Bace2 – Beta-secretase 2, Mus musculus

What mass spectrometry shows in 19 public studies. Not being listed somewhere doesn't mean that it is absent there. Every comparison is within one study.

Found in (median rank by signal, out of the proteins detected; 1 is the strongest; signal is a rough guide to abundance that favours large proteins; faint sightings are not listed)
- pancreatic islets — rank 1200 of 7200 (4 studies, 780 to 3000)
- Neuro-2a cells — rank 2200 of 7200 (2 studies, 2100 to 2200)
- MIN6 cells — rank 3200 of 8300 (1 study)
- GT1-7 cells — rank 2400 of 4200 (1 study)
- gastric epithelial cells — rank 2500 of 4400 (1 study)
- stomach — rank 3500 of 7700 (2 studies, 2300 to 4800)
- liver sinusoidal endothelial cells — rank 3700 of 6500 (1 study)
- NSC-34 cells — rank 3600 of 6300 (1 study)
- cortical astrocytes — rank 4300 of 6500 (1 study)
- colon — rank 5600 of 8800 (1 study)

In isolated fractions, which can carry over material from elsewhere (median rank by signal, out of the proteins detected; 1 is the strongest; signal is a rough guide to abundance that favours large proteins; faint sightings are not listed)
- B16-F1 cells, extracellular vesicles — rank 44 of 1500 (1 study)
- B16-F1R2 cells, extracellular vesicles — rank 54 of 1500 (1 study)
- B16-F10 cells, extracellular vesicles — rank 82 of 1400 (2 studies, 77 to 87)

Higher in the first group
- membrane fraction of bone marrow cells from INR leukemic mice co-cultured with bone marrow endothelial cells; Compound 27 Elovl1 inhibitor (7 days) vs vehicle: 1.9x (n=3)

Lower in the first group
- allograft tumors of mouse melanoma cells grown in C57BL/6 mice; Ndufs4 knockout vs non-targeting control: 1.4x (n=4)
- oocyte-like cells (mini-oocytes) induced in culture from mouse embryonic stem cells vs fully grown oocytes collected from ovaries of mice; 4F mini-oocytes (day 21) vs in vivo fully grown oocytes: 8.1x (n=3)
- oocyte-like cells (mini-oocytes) induced in culture from mouse embryonic stem cells vs fully grown oocytes collected from ovaries of mice; 8F mini-oocytes (day 21) vs in vivo fully grown oocytes: quantified only in In vivo oocytes (n=3)